## Cer 18:1;O2/25:0

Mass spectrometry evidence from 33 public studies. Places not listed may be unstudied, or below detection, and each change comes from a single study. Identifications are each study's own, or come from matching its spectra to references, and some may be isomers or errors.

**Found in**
• blood plasma (Homo sapiens): 7 studies
• liver (Mus musculus): 6 studies
• blood plasma (Mus musculus): 3 studies
• Th17 cells (Homo sapiens): 2 studies
• MIA PaCa-2 cells (Homo sapiens): 2 studies
• lung (Mus musculus): 2 studies
• blood plasma (Rattus norvegicus): 2 studies
• blood serum (Bos taurus): 1 study
• blood plasma (Canis lupus familiaris): 1 study
• HEK293 cells (Homo sapiens): 1 study
• subcutaneous adipose tissue (Homo sapiens): 1 study
• visceral adipose tissue (Homo sapiens): 1 study
• bone (Homo sapiens): 1 study
• A549 cells (Homo sapiens): 1 study
• A549 cells (Homo sapiens with Rickettsia parkeri): 1 study
• HCT116 spheroids (Homo sapiens): 1 study
• HT-29 spheroids (Homo sapiens): 1 study
• Huh7 cells (Homo sapiens): 1 study
• feces (Homo sapiens): 1 study
• PANC-1 cells (Homo sapiens): 1 study
• dorsolateral prefrontal cortex (Homo sapiens): 1 study
• adrenal gland (Mus musculus): 1 study
• brown adipose tissue (Mus musculus): 1 study
• kidney (Mus musculus): 1 study
• skeletal muscle (Mus musculus): 1 study
• small intestine (Mus musculus): 1 study
• white adipose tissue (Mus musculus): 1 study
• lung (Mus musculus with Mycobacterium tuberculosis): 1 study
• heart (Mus musculus): 1 study
• liver tumor (Mus musculus): 1 study
• blood serum (Rattus norvegicus): 1 study
• hippocampus (Rattus norvegicus): 1 study
• gastrocnemius muscle (Rattus norvegicus): 1 study
• heart (Rattus norvegicus): 1 study
• kidney (Rattus norvegicus): 1 study
• lung (Rattus norvegicus): 1 study
• liver (Rattus norvegicus): 1 study

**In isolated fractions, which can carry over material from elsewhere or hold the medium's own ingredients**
• skeletal muscle, mitochondria (Mus musculus): 1 study

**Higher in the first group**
• white adipose tissue of adult male F344 rats | 8 weeks of endurance training vs sedentary control | 1.7x (n=5)

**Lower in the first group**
• blood plasma of Ldlr-/- mice fed a high-fat diet | myriocin vs no myriocin, both on cis unsaturated fat high-fat diet | 3x (n=9)
• blood plasma of Ldlr-/- mice fed a high-fat diet | myriocin vs no myriocin, both on trans unsaturated fat high-fat diet | 4.2x (n=10)
• liver of chow-fed mice | hepatocyte-specific Fitm2 knockout vs floxed control | 2.4x (n=5)